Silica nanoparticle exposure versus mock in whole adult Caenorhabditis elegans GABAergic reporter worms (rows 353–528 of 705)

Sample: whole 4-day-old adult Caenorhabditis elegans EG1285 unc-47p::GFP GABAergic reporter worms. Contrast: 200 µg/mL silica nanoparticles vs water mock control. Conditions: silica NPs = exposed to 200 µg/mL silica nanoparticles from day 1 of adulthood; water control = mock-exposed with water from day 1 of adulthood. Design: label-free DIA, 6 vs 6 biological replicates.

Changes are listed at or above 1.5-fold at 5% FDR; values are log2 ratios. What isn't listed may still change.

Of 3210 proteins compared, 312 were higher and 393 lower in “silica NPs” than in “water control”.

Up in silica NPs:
{"gene_name": "CELE_F56D3.1", "protein": "Apple domain-containing protein", "log2_fold_change": "+0.8", "consistent_replicates": "6/6", "q": 0.0002}
{"gene_name": "CELE_K04G2.9", "protein": "MARVEL domain-containing protein", "log2_fold_change": "+0.8", "consistent_replicates": "6/6", "q": 0.003}
{"gene_name": "arf-1", "protein": "ADP-ribosylation factor 1-like 2", "log2_fold_change": "+0.8", "consistent_replicates": "6/6", "q": 0.006}
{"gene_name": "ifb-1", "protein": "Intermediate filament protein ifb-1", "log2_fold_change": "+0.8", "consistent_replicates": "6/6", "q": "4e-05"}
{"gene_name": "CELE_T03D8.6", "protein": "Gamma-glutamyltranspeptidase 1", "log2_fold_change": "+0.8", "consistent_replicates": "4/4", "q": 0.02}
{"gene_name": "ced-6", "protein": "Cell death protein 6", "log2_fold_change": "+0.8", "consistent_replicates": "5/5", "q": 0.03}
{"gene_name": "CELE_Y87G2A.19", "protein": "LITAF domain-containing protein", "log2_fold_change": "+0.8", "consistent_replicates": "6/6", "q": 0.002}
{"gene_name": "T28D9.4", "protein": "Uncharacterized protein T28D9.4", "log2_fold_change": "+0.8", "consistent_replicates": "6/6", "q": 0.0005}
{"gene_name": "mdf-1", "protein": "MAD (Yeast Mitosis arrest DeFicient) related", "log2_fold_change": "+0.8", "consistent_replicates": "6/6", "q": 0.0004}
{"gene_name": "hda-3", "protein": "Histone deacetylase", "log2_fold_change": "+0.8", "consistent_replicates": "6/6", "q": 0.0003}
{"gene_name": "smc-3", "protein": "Structural maintenance of chromosomes protein 3", "log2_fold_change": "+0.8", "consistent_replicates": "6/6", "q": 0.0003}
{"gene_name": "pcn-1", "protein": "Proliferating cell nuclear antigen", "log2_fold_change": "+0.7", "consistent_replicates": "6/6", "q": 0.0008}
{"gene_name": "mec-12", "protein": "Tubulin alpha-3 chain", "log2_fold_change": "+0.7", "consistent_replicates": "6/6", "q": 0.0003}
{"gene_name": "rcor-1", "protein": "REST corepressor rcor-1", "log2_fold_change": "+0.7", "consistent_replicates": "6/6", "q": 0.004}
{"gene_name": "T19H12.2", "protein": "Acidic leucine-rich nuclear phosphoprotein 32-related protein 2", "log2_fold_change": "+0.7", "consistent_replicates": "6/6", "q": 0.0001}
{"gene_name": "CELE_Y14H12B.1", "protein": "DUF659 domain-containing protein", "log2_fold_change": "+0.7", "consistent_replicates": "6/6", "q": 0.0007}
{"gene_name": "tep-1", "protein": "TEP (ThiolEster containing Protein)", "log2_fold_change": "+0.7", "consistent_replicates": "6/6", "q": 0.0002}
{"gene_name": "ttr-26", "protein": "TransThyretin-Related family domain", "log2_fold_change": "+0.7", "consistent_replicates": "6/6", "q": 0.006}
{"gene_name": "CELE_Y59A8B.12", "protein": "MATH domain-containing protein", "log2_fold_change": "+0.7", "consistent_replicates": "6/6", "q": 0.0009}
{"gene_name": "phf-10", "protein": "PHD-type domain-containing protein", "log2_fold_change": "+0.7", "consistent_replicates": "5/5", "q": 0.02}
{"gene_name": "rnh-1.0", "protein": "Ribonuclease H1", "log2_fold_change": "+0.7", "consistent_replicates": "4/5", "q": 0.05}
{"gene_name": "perm-2", "protein": "PERMeable eggshell", "log2_fold_change": "+0.7", "consistent_replicates": "6/6", "q": 0.004}
{"gene_name": "repo-1", "protein": "Matrin-type domain-containing protein", "log2_fold_change": "+0.7", "consistent_replicates": "6/6", "q": 0.004}
{"gene_name": "ppw-2", "protein": "Piwi-like protein", "log2_fold_change": "+0.7", "consistent_replicates": "6/6", "q": 0.0003}
{"gene_name": "lin-53", "protein": "Probable histone-binding protein lin-53", "log2_fold_change": "+0.7", "consistent_replicates": "6/6", "q": "5e-05"}
{"gene_name": "swsn-6", "protein": "SWI/SNF nucleosome remodeling complex component", "log2_fold_change": "+0.7", "consistent_replicates": "6/6", "q": 0.0002}
{"gene_name": "otub-3", "protein": "OTU domain-containing protein", "log2_fold_change": "+0.7", "consistent_replicates": "5/5", "q": 0.05}
{"gene_name": "nadk-2", "protein": "NAD kinase 2, mitochondrial", "log2_fold_change": "+0.7", "consistent_replicates": "5/6", "q": 0.03}
{"gene_name": "cdk-1", "protein": "Cyclin-dependent kinase 1", "log2_fold_change": "+0.7", "consistent_replicates": "6/6", "q": 0.005}
{"gene_name": "npp-11", "protein": "Nuclear Pore complex Protein", "log2_fold_change": "+0.7", "consistent_replicates": "5/6", "q": 0.004}
{"gene_name": "golg-2", "protein": "GOLGA2L5 domain-containing protein", "log2_fold_change": "+0.7", "consistent_replicates": "6/6", "q": 0.009}
{"gene_name": "mpst-6", "protein": "MercaptoPyruvate SulfurTransferase homolog", "log2_fold_change": "+0.7", "consistent_replicates": "2/2", "q": 0.01}
{"gene_name": "ncx-2", "protein": "Na_Ca_ex domain-containing protein", "log2_fold_change": "+0.7", "consistent_replicates": "5/6", "q": 0.004}
{"gene_name": "cku-80", "protein": "ATP-dependent DNA helicase II subunit 2", "log2_fold_change": "+0.7", "consistent_replicates": "6/6", "q": 0.002}
{"gene_name": "rpa-1", "protein": "Probable replication factor A 73 kDa subunit", "log2_fold_change": "+0.7", "consistent_replicates": "6/6", "q": "5e-05"}
{"gene_name": "unc-52", "protein": "Basement membrane proteoglycan", "log2_fold_change": "+0.7", "consistent_replicates": "5/6", "q": 0.05}
{"gene_name": "dpl-1", "protein": "Transcription factor dpl-1", "log2_fold_change": "+0.7", "consistent_replicates": "6/6", "q": 0.005}
{"gene_name": "npp-19", "protein": "Nucleoporin NUP35", "log2_fold_change": "+0.7", "consistent_replicates": "6/6", "q": 0.002}
{"gene_name": "hcf-1", "protein": "Host cell factor homolog hcf-1", "log2_fold_change": "+0.7", "consistent_replicates": "6/6", "q": 0.0001}
{"gene_name": "emb-9", "protein": "Collagen alpha-1(IV) chain", "log2_fold_change": "+0.7", "consistent_replicates": "5/6", "q": 0.01}
{"gene_name": "gld-2", "protein": "Poly(A) RNA polymerase gld-2", "log2_fold_change": "+0.7", "consistent_replicates": "6/6", "q": 0.004}
{"gene_name": "C05D9.3", "protein": "Uncharacterized integrin beta-like protein C05D9.3", "log2_fold_change": "+0.7", "consistent_replicates": "4/4", "q": 0.04}
{"gene_name": "sth-1", "protein": "Novel protein", "log2_fold_change": "+0.7", "consistent_replicates": "6/6", "q": 0.0005}
{"gene_name": "ttr-53", "protein": "TransThyretin-Related family domain", "log2_fold_change": "+0.7", "consistent_replicates": "6/6", "q": 0.0003}
{"gene_name": "cyk-7", "protein": "Cytokinesis defective protein 7", "log2_fold_change": "+0.7", "consistent_replicates": "6/6", "q": 0.005}
{"gene_name": "hoe-1", "protein": "Zinc phosphodiesterase ELAC protein 2 homolog", "log2_fold_change": "+0.7", "consistent_replicates": "6/6", "q": 0.0003}
{"gene_name": "hum-4", "protein": "Heavy chain, Unconventional Myosin", "log2_fold_change": "+0.7", "consistent_replicates": "6/6", "q": 0.0002}
{"gene_name": "smo-1", "protein": "Small ubiquitin-related modifier", "log2_fold_change": "+0.7", "consistent_replicates": "6/6", "q": 0.001}
{"gene_name": "cpg-2", "protein": "Chondroitin proteoglycan-2", "log2_fold_change": "+0.7", "consistent_replicates": "6/6", "q": 0.002}
{"gene_name": "mex-5", "protein": "Zinc finger protein mex-5", "log2_fold_change": "+0.7", "consistent_replicates": "6/6", "q": 0.0005}
{"gene_name": "wapl-1", "protein": "Wings apart-like protein homolog 1", "log2_fold_change": "+0.7", "consistent_replicates": "6/6", "q": 0.0004}
{"gene_name": "lmn-1", "protein": "Lamin-1", "log2_fold_change": "+0.7", "consistent_replicates": "6/6", "q": 0.0001}
{"gene_name": "ppfr-2", "protein": "Protein Phosphatase Four Regulatory subunit", "log2_fold_change": "+0.7", "consistent_replicates": "6/6", "q": 0.0006}
{"gene_name": "CELE_F21H7.5", "protein": "Major sperm protein", "log2_fold_change": "+0.7", "consistent_replicates": "5/6", "q": 0.01}
{"gene_name": "pir-2", "protein": "Probable tyrosine-protein phosphatase pir-2", "log2_fold_change": "+0.7", "consistent_replicates": "6/6", "q": 0.002}
{"gene_name": "trm-2a", "protein": "tRNA (uracil(54)-C(5))-methyltransferase", "log2_fold_change": "+0.7", "consistent_replicates": "6/6", "q": 0.0006}
{"gene_name": "abts-1", "protein": "Anion exchange protein", "log2_fold_change": "+0.7", "consistent_replicates": "6/6", "q": 0.0002}
{"gene_name": "ttr-33", "protein": "Transthyretin-like protein 33", "log2_fold_change": "+0.7", "consistent_replicates": "6/6", "q": 0.0007}
{"gene_name": "CELE_Y16B4A.2", "protein": "Carboxypeptidase", "log2_fold_change": "+0.7", "consistent_replicates": "6/6", "q": 0.0001}
{"gene_name": "ark-1", "protein": "Ack-related non-receptor tyrosine kinase", "log2_fold_change": "+0.7", "consistent_replicates": "6/6", "q": 0.003}
{"gene_name": "gfi-2", "protein": "ANK_REP_REGION domain-containing protein", "log2_fold_change": "+0.7", "consistent_replicates": "6/6", "q": 0.02}
{"gene_name": "trm-1", "protein": "tRNA (guanine(26)-N(2))-dimethyltransferase", "log2_fold_change": "+0.7", "consistent_replicates": "6/6", "q": 0.0001}
{"gene_name": "npp-21", "protein": "Nuclear Pore complex Protein", "log2_fold_change": "+0.7", "consistent_replicates": "6/6", "q": 0.0002}
{"gene_name": "ttc-4", "protein": "Wheel domain-containing protein", "log2_fold_change": "+0.7", "consistent_replicates": "5/6", "q": 0.03}
{"gene_name": "mcm-5", "protein": "DNA replication licensing factor mcm-5", "log2_fold_change": "+0.7", "consistent_replicates": "6/6", "q": 0.0006}
{"gene_name": "lmtr-5", "protein": "Late endosomal/lysosomal adaptor and MAPK and MTOR activator 5", "log2_fold_change": "+0.7", "consistent_replicates": "6/6", "q": 0.004}
{"gene_name": "tofu-6", "protein": "Embryonic developmental protein tofu-6", "log2_fold_change": "+0.7", "consistent_replicates": "6/6", "q": 0.0001}
{"gene_name": "mup-4", "protein": "Transmembrane matrix receptor MUP-4", "log2_fold_change": "+0.7", "consistent_replicates": "5/5", "q": 0.009}
{"gene_name": "ssb-1", "protein": "Sjogren Syndrome antigen B homolog", "log2_fold_change": "+0.7", "consistent_replicates": "6/6", "q": 0.0001}
{"gene_name": "F12F6.7", "protein": "Probable DNA polymerase delta small subunit", "log2_fold_change": "+0.7", "consistent_replicates": "6/6", "q": 0.002}
{"gene_name": "ctnb-1", "protein": "DUF1716 domain-containing protein", "log2_fold_change": "+0.7", "consistent_replicates": "6/6", "q": 0.005}
{"gene_name": "nhl-2", "protein": "NHL (Ring finger b-box coiled coil) domain containing", "log2_fold_change": "+0.7", "consistent_replicates": "6/6", "q": 0.0004}
{"gene_name": "unc-96", "protein": "CRE-UNC-96 protein", "log2_fold_change": "+0.7", "consistent_replicates": "6/6", "q": 0.01}
{"gene_name": "wdfy-2", "protein": "WD repeat and FYVE domain-containing protein 2", "log2_fold_change": "+0.7", "consistent_replicates": "6/6", "q": 0.004}
{"gene_name": "ZK632.4", "protein": "Probable mannose-6-phosphate isomerase", "log2_fold_change": "+0.7", "consistent_replicates": "6/6", "q": 0.0004}
{"gene_name": "ddo-2", "protein": "D-aspartate oxidase 2", "log2_fold_change": "+0.7", "consistent_replicates": "6/6", "q": 0.002}
{"gene_name": "CELE_Y53G8AR.6", "protein": "SAP domain-containing protein", "log2_fold_change": "+0.7", "consistent_replicates": "6/6", "q": 0.0001}
{"gene_name": "F44B9.2", "protein": "Uncharacterized protein F44B9.2", "log2_fold_change": "+0.7", "consistent_replicates": "4/5", "q": 0.04}
{"gene_name": "pat-2", "protein": "Integrin alpha pat-2", "log2_fold_change": "+0.7", "consistent_replicates": "6/6", "q": 0.003}
{"gene_name": "gkow-1", "protein": "G-patch domain and KOW motifs-containing protein homolog 1", "log2_fold_change": "+0.6", "consistent_replicates": "5/5", "q": 0.02}
{"gene_name": "npp-14", "protein": "Nuclear pore complex protein 14", "log2_fold_change": "+0.6", "consistent_replicates": "6/6", "q": 0.0006}
{"gene_name": "cah-6", "protein": "Carbonic anhydrase", "log2_fold_change": "+0.6", "consistent_replicates": "6/6", "q": 0.03}
{"gene_name": "CELE_W05H9.1", "protein": "Lysosome-Related Organelle protein", "log2_fold_change": "+0.6", "consistent_replicates": "5/6", "q": 0.03}
{"gene_name": "gpb-1", "protein": "Guanine nucleotide-binding protein subunit beta-1", "log2_fold_change": "+0.6", "consistent_replicates": "6/6", "q": 0.0008}
{"gene_name": "rpb-3", "protein": "RPOLD domain-containing protein", "log2_fold_change": "+0.6", "consistent_replicates": "6/6", "q": 0.0008}
{"gene_name": "wdr-4", "protein": "tRNA (guanine-N(7)-)-methyltransferase non-catalytic subunit", "log2_fold_change": "+0.6", "consistent_replicates": "6/6", "q": 0.0002}
{"gene_name": "uaf-1", "protein": "Splicing factor U2AF 65 kDa subunit", "log2_fold_change": "+0.6", "consistent_replicates": "6/6", "q": 0.0008}
{"gene_name": "T23G5.2", "protein": "CRAL-TRIO domain-containing protein T23G5.2", "log2_fold_change": "+0.6", "consistent_replicates": "4/5", "q": 0.04}

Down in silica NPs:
{"symbol": "CELE_W10C8.5", "protein_name": "arginine kinase", "log2_fold_change": -0.9, "consistent_replicates": "6/6", "q": "3e-05"}
{"symbol": "ugt-23", "protein_name": "UDP-glucuronosyltransferase", "log2_fold_change": -0.9, "consistent_replicates": "6/6", "q": 0.0008}
{"symbol": "B0395.3", "protein_name": "Carn_acyltransf domain-containing protein", "log2_fold_change": -0.9, "consistent_replicates": "6/6", "q": "4e-05"}
{"symbol": "sams-1", "protein_name": "Probable S-adenosylmethionine synthase 1", "log2_fold_change": -0.9, "consistent_replicates": "6/6", "q": 0.0002}
{"symbol": "lbp-6", "protein_name": "Fatty acid-binding protein homolog 6", "log2_fold_change": -0.9, "consistent_replicates": "6/6", "q": 0.0001}
{"symbol": "gpd-3", "protein_name": "Glyceraldehyde-3-phosphate dehydrogenase 3", "log2_fold_change": -0.9, "consistent_replicates": "6/6", "q": "5e-05"}
{"symbol": "gly-8", "protein_name": "Probable N-acetylgalactosaminyltransferase 8", "log2_fold_change": -0.9, "consistent_replicates": "6/6", "q": 0.002}
{"symbol": "CELE_Y105C5A.8", "protein_name": "DUF19 domain-containing protein", "log2_fold_change": -0.9, "consistent_replicates": "4/4", "q": 0.007}
{"symbol": "rsp-7", "protein_name": "Probable splicing factor, arginine/serine-rich 7", "log2_fold_change": -0.9, "consistent_replicates": "4/4", "q": 0.02}
{"symbol": "acox-1.1", "protein_name": "Acyl-coenzyme A oxidase acox-1.1", "log2_fold_change": -0.9, "consistent_replicates": "6/6", "q": 0.0008}
{"symbol": "cdr-4", "protein_name": "CaDmium Responsive", "log2_fold_change": -0.9, "consistent_replicates": "6/6", "q": 0.0001}
{"symbol": "hex-1", "protein_name": "Beta-hexosaminidase A", "log2_fold_change": -0.9, "consistent_replicates": "6/6", "q": 0.001}
{"symbol": "acox-1.2", "protein_name": "Acyl-coenzyme A oxidase acox-1.2", "log2_fold_change": -0.9, "consistent_replicates": "3/3", "q": 0.003}
{"symbol": "fasn-1", "protein_name": "Carrier domain-containing protein", "log2_fold_change": -0.9, "consistent_replicates": "6/6", "q": "6e-05"}
{"symbol": "gbh-1", "protein_name": "Probable gamma-butyrobetaine dioxygenase", "log2_fold_change": -0.9, "consistent_replicates": "6/6", "q": 0.0001}
{"symbol": "cab-1", "protein_name": "Protein cab-1", "log2_fold_change": -0.9, "consistent_replicates": "6/6", "q": 0.006}
{"symbol": "dct-18", "protein_name": "DAF-16/FOXO Controlled, germline Tumor affecting", "log2_fold_change": -0.9, "consistent_replicates": "6/6", "q": 0.0005}
{"symbol": "CELE_ZK813.3", "protein_name": "Secreted protein", "log2_fold_change": -0.9, "consistent_replicates": "6/6", "q": "4e-05"}
{"symbol": "alh-13", "protein_name": "Probable delta-1-pyrroline-5-carboxylate synthase", "log2_fold_change": -0.9, "consistent_replicates": "6/6", "q": "9e-05"}
{"symbol": "ampd-1", "protein_name": "AMP deaminase", "log2_fold_change": -0.9, "consistent_replicates": "6/6", "q": 0.0001}
{"symbol": "CELE_E04F6.9", "protein_name": "Periplasmic protein", "log2_fold_change": -0.9, "consistent_replicates": "6/6", "q": "6e-05"}
{"symbol": "cav-1", "protein_name": "Caveolin-1", "log2_fold_change": -0.9, "consistent_replicates": "6/6", "q": 0.002}
{"symbol": "vit-5", "protein_name": "Vitellogenin-5", "log2_fold_change": -0.9, "consistent_replicates": "6/6", "q": 0.0002}
{"symbol": "ldh-1", "protein_name": "L-lactate dehydrogenase", "log2_fold_change": -0.9, "consistent_replicates": "6/6", "q": 0.0003}
{"symbol": "fbxc-52", "protein_name": "F-box C protein", "log2_fold_change": -0.9, "consistent_replicates": "6/6", "q": 0.0002}
{"symbol": "hsp-16.2", "protein_name": "Heat shock protein hsp-16.2", "log2_fold_change": -0.9, "consistent_replicates": "5/6", "q": 0.01}
{"symbol": "CELE_F56A8.3", "protein_name": "Leucine-rich repeat domain, L domain-like", "log2_fold_change": -0.9, "consistent_replicates": "6/6", "q": 0.006}
{"symbol": "CELE_Y54G2A.32", "protein_name": "DUF148 domain-containing protein", "log2_fold_change": -0.9, "consistent_replicates": "6/6", "q": 0.006}
{"symbol": "ger-1", "protein_name": "GDP-L-fucose synthase", "log2_fold_change": -0.9, "consistent_replicates": "6/6", "q": 0.002}
{"symbol": "gfat-1", "protein_name": "glutamine--fructose-6-phosphate transaminase (isomerizing)", "log2_fold_change": -0.9, "consistent_replicates": "5/6", "q": 0.04}
{"symbol": "rml-4", "protein_name": "NAD(P)-bd_dom domain-containing protein", "log2_fold_change": -0.9, "consistent_replicates": "5/5", "q": 0.0005}
{"symbol": "CELE_F37C4.6", "protein_name": "Amino_oxidase domain-containing protein", "log2_fold_change": -0.9, "consistent_replicates": "6/6", "q": 0.01}
{"symbol": "ttr-47", "protein_name": "TransThyretin-Related family domain", "log2_fold_change": -0.9, "consistent_replicates": "6/6", "q": 0.0004}
{"symbol": "nlp-40", "protein_name": "Neuropeptide-like peptides nlp-40", "log2_fold_change": -0.9, "consistent_replicates": "6/6", "q": 0.0003}
{"symbol": "catp-3", "protein_name": "Cation_ATPase_N domain-containing protein", "log2_fold_change": -0.9, "consistent_replicates": "5/6", "q": 0.02}
{"symbol": "aakg-2", "protein_name": "AMP-Activated protein Kinase Gamma subunit", "log2_fold_change": -0.9, "consistent_replicates": "3/3", "q": 0.03}
{"symbol": "exc-15", "protein_name": "Aldo_ket_red domain-containing protein", "log2_fold_change": -0.9, "consistent_replicates": "6/6", "q": "7e-05"}
{"symbol": "clec-72", "protein_name": "C-type lectin domain-containing protein", "log2_fold_change": -0.9, "consistent_replicates": "2/2", "q": 0.03}
{"symbol": "dhs-21", "protein_name": "L-xylulose reductase", "log2_fold_change": -0.9, "consistent_replicates": "6/6", "q": 0.002}
{"symbol": "mpst-3", "protein_name": "MercaptoPyruvate SulfurTransferase homolog", "log2_fold_change": -0.9, "consistent_replicates": "6/6", "q": 0.0006}
{"symbol": "lin-10", "protein_name": "Protein lin-10", "log2_fold_change": -0.9, "consistent_replicates": "4/4", "q": 0.01}
{"symbol": "alh-8", "protein_name": "Probable methylmalonate-semialdehyde/malonate-semialdehyde dehydrogenase [acylating], mitochondrial", "log2_fold_change": -0.9, "consistent_replicates": "6/6", "q": "4e-05"}
{"symbol": "fce-1", "protein_name": "CAAX prenyl protease 1 homolog", "log2_fold_change": -0.9, "consistent_replicates": "6/6", "q": 0.007}
{"symbol": "glb-1", "protein_name": "Globin-like protein", "log2_fold_change": -0.9, "consistent_replicates": "6/6", "q": 0.0003}
{"symbol": "sptl-1", "protein_name": "Serine palmitoyltransferase 1", "log2_fold_change": -0.9, "consistent_replicates": "6/6", "q": 0.0001}
{"symbol": "slc-25a10", "protein_name": "Mitochondrial dicarboxylate carrier", "log2_fold_change": -0.9, "consistent_replicates": "6/6", "q": 0.0007}
{"symbol": "acbp-3", "protein_name": "Acyl-CoA-binding protein homolog 3", "log2_fold_change": -0.9, "consistent_replicates": "5/6", "q": 0.01}
{"symbol": "CELE_Y57G11B.5", "protein_name": "DUF19 domain-containing protein", "log2_fold_change": -0.9, "consistent_replicates": "6/6", "q": 0.002}
{"symbol": "CELE_Y39A1A.3", "protein_name": "Sjogren's syndrome/scleroderma autoantigen 1 (Autoantigen p27)", "log2_fold_change": -0.9, "consistent_replicates": "4/4", "q": 0.04}
{"symbol": "F57B9.1", "protein_name": "Putative pyridoxamine 5'-phosphate oxidase", "log2_fold_change": -0.9, "consistent_replicates": "6/6", "q": 0.0005}
{"symbol": "enol-1", "protein_name": "Enolase", "log2_fold_change": -0.9, "consistent_replicates": "6/6", "q": 0.0001}
{"symbol": "dao-3", "protein_name": "methenyltetrahydrofolate cyclohydrolase", "log2_fold_change": -0.9, "consistent_replicates": "6/6", "q": 0.007}
{"symbol": "alh-9", "protein_name": "Putative aldehyde dehydrogenase family 7 member A1 homolog", "log2_fold_change": -0.8, "consistent_replicates": "6/6", "q": "5e-05"}
{"symbol": "fard-1", "protein_name": "Fatty acyl-CoA reductase", "log2_fold_change": -0.8, "consistent_replicates": "6/6", "q": 0.002}
{"symbol": "ZK512.7", "protein_name": "Uncharacterized protein ZK512.7", "log2_fold_change": -0.8, "consistent_replicates": "6/6", "q": 0.02}
{"symbol": "CELE_F32D8.12", "protein_name": "FAD-binding PCMH-type domain-containing protein", "log2_fold_change": -0.8, "consistent_replicates": "6/6", "q": 0.0002}
{"symbol": "dhgd-1", "protein_name": "FAD-binding PCMH-type domain-containing protein", "log2_fold_change": -0.8, "consistent_replicates": "5/5", "q": 0.007}
{"symbol": "hpd-1", "protein_name": "4-hydroxyphenylpyruvate dioxygenase", "log2_fold_change": -0.8, "consistent_replicates": "6/6", "q": 0.0002}
{"symbol": "dao-5", "protein_name": "Nucleolar protein dao-5", "log2_fold_change": -0.8, "consistent_replicates": "6/6", "q": 0.001}
{"symbol": "ddo-1", "protein_name": "D-aspartate oxidase 1", "log2_fold_change": -0.8, "consistent_replicates": "5/5", "q": 0.004}
{"symbol": "pges-2", "protein_name": "Prostaglandin E synthase 2", "log2_fold_change": -0.8, "consistent_replicates": "6/6", "q": 0.001}
{"symbol": "R05D3.9/R05D3.10", "protein_name": "Uncharacterized protein R05D3.9", "log2_fold_change": -0.8, "consistent_replicates": "4/4", "q": 0.001}
{"symbol": "hsp-16.48", "protein_name": "Heat shock protein Hsp-16.48/Hsp-16.49", "log2_fold_change": -0.8, "consistent_replicates": "5/6", "q": 0.006}
{"symbol": "F37C4.5", "protein_name": "Protein F37C4.5", "log2_fold_change": -0.8, "consistent_replicates": "6/6", "q": 0.0001}
{"symbol": "agl-1", "protein_name": "Glycogen debranching enzyme", "log2_fold_change": -0.8, "consistent_replicates": "6/6", "q": "5e-05"}
{"symbol": "CELE_Y62H9A.3", "protein_name": "Candidate secreted effector protein", "log2_fold_change": -0.8, "consistent_replicates": "6/6", "q": 0.002}
{"symbol": "rpl-24", "protein_name": "Large ribosomal subunit protein eL24", "log2_fold_change": -0.8, "consistent_replicates": "6/6", "q": 0.002}
{"symbol": "dhs-25", "protein_name": "DeHydrogenases, Short chain", "log2_fold_change": -0.8, "consistent_replicates": "6/6", "q": "4e-05"}
{"symbol": "rme-2", "protein_name": "EGF-like domain-containing protein", "log2_fold_change": -0.8, "consistent_replicates": "2/2", "q": 0.05}
{"symbol": "ldp-1", "protein_name": "Lipid droplet localized protein", "log2_fold_change": -0.8, "consistent_replicates": "6/6", "q": 0.0009}
{"symbol": "C17H12.8", "protein_name": "CUB_2 domain-containing protein", "log2_fold_change": -0.8, "consistent_replicates": "2/2", "q": 0.03}
{"symbol": "spl-1", "protein_name": "Sphingosine-1-phosphate lyase", "log2_fold_change": -0.8, "consistent_replicates": "6/6", "q": 0.002}
{"symbol": "CELE_Y94H6A.10", "protein_name": "Ulp1 protease family, C-terminal catalytic domain containing protein", "log2_fold_change": -0.8, "consistent_replicates": "6/6", "q": 0.0009}
{"symbol": "tba-4", "protein_name": "Tubulin alpha chain", "log2_fold_change": -0.8, "consistent_replicates": "6/6", "q": "5e-05"}
{"symbol": "C14B9.2", "protein_name": "Probable protein disulfide-isomerase A4", "log2_fold_change": -0.8, "consistent_replicates": "6/6", "q": 0.0001}
{"symbol": "acbp-1", "protein_name": "Acyl-CoA-binding protein homolog 1", "log2_fold_change": -0.8, "consistent_replicates": "6/6", "q": "7e-05"}
{"symbol": "dhs-9", "protein_name": "DeHydrogenases, Short chain", "log2_fold_change": -0.8, "consistent_replicates": "6/6", "q": 0.0005}
{"symbol": "CELE_Y62H9A.4", "protein_name": "DUF4362 domain-containing protein", "log2_fold_change": -0.8, "consistent_replicates": "6/6", "q": 0.001}
{"symbol": "inos-1", "protein_name": "inositol-3-phosphate synthase", "log2_fold_change": -0.8, "consistent_replicates": "6/6", "q": 0.0007}
{"symbol": "alh-10", "protein_name": "Aldedh domain-containing protein", "log2_fold_change": -0.8, "consistent_replicates": "6/6", "q": 0.003}
{"symbol": "spp-5", "protein_name": "Saposin B-type domain-containing protein", "log2_fold_change": -0.8, "consistent_replicates": "6/6", "q": 0.0003}
{"symbol": "C29F7.2", "protein_name": "CHK domain-containing protein", "log2_fold_change": -0.8, "consistent_replicates": "6/6", "q": 0.0005}
{"symbol": "rips-1", "protein_name": "Methyltranfer_dom domain-containing protein", "log2_fold_change": -0.8, "consistent_replicates": "4/4", "q": 0.02}
{"symbol": "CELE_D1086.3", "protein_name": "DUF19 domain-containing protein", "log2_fold_change": -0.8, "consistent_replicates": "6/6", "q": 0.002}
{"symbol": "CELE_F49C12.7", "protein_name": "CHK domain-containing protein", "log2_fold_change": -0.8, "consistent_replicates": "4/4", "q": 0.01}
{"symbol": "ech-6", "protein_name": "Probable enoyl-CoA hydratase, mitochondrial", "log2_fold_change": -0.8, "consistent_replicates": "6/6", "q": "4e-05"}
{"symbol": "sec-61.a", "protein_name": "Plug_translocon domain-containing protein", "log2_fold_change": -0.8, "consistent_replicates": "6/6", "q": 0.004}
{"symbol": "ule-5", "protein_name": "Uterine Lumin Expressed/locailized", "log2_fold_change": -0.8, "consistent_replicates": "6/6", "q": "5e-05"}